**CBL (E3 ubiquitin-protein ligase CBL), Gallus gallus [F1NXW5]**

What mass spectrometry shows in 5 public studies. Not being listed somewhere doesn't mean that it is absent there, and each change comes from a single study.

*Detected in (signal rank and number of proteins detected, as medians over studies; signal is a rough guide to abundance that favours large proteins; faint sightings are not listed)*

bursa of Fabricius (Gallus gallus with Reticuloendotheliosis virus)	#1400 of 5600 (1 study)
DT40 cells	#2200 of 6100 (1 study)
brain	#2800 of 6300 (1 study)
chondrogenic micromass culture	#3900 of 5900 (1 study)

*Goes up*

chondrogenic micromass cultures from chicken embryonic limb bud chondroprogenitor cells | day 6 vs day 1 of chondrogenic culture | 1.5× (n=3)

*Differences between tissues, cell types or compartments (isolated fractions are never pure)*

Gallus gallus embryo cells | migrasomes (trypsin) vs cell body | 1.5× lower (n=2)